SAUSA300_2330 – DUF3139 domain-containing protein in Staphylococcus aureus

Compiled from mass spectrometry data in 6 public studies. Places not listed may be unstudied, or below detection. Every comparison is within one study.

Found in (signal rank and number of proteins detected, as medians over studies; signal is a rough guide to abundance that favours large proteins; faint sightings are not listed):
cultured cells  no. 730 of 1400 (6 studies, 640 to 910)

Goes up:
secreted proteins from Staphylococcus aureus USA300 LAC cultures grown in TSB | 16 h vs 3 h of growth | 2.6x (n=4)
Staphylococcus aureus JE2 (MRSA) cultures grown on agar | growth in milk vs growth on BHI | 9.2x (n=5)
Staphylococcus aureus JE2 (MRSA) cultures grown on agar | growth in milk vs growth on bovine serum | 19x (n=5)

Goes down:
cells of Staphylococcus aureus USA300 LAC grown in TSB | 16 h vs 3 h of growth | 1.5x (n=4)
Staphylococcus aureus JE2 (MRSA) cultures grown on agar | growth on bovine serum vs growth on BHI | 1.8x (n=5)